rnz (Ribonuclease Z), Streptococcus pneumoniae [Q97RW2]

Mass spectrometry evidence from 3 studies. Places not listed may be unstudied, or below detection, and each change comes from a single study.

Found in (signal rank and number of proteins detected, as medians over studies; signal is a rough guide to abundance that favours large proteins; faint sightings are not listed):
cultured cells: rank 470 of 1100 (3 studies, 420 to 560)

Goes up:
in vivo-mimicking metal medium (IVM-CDM) vs standard CDM, in Streptococcus pneumoniae strain BHN100 cultured to exponential phase: 1.5× (n=3)
in vivo-mimicking metal medium (IVM-CDM) vs standard CDM, in Streptococcus pneumoniae strain BHN418 cultured to exponential phase: 1.6× (n=3)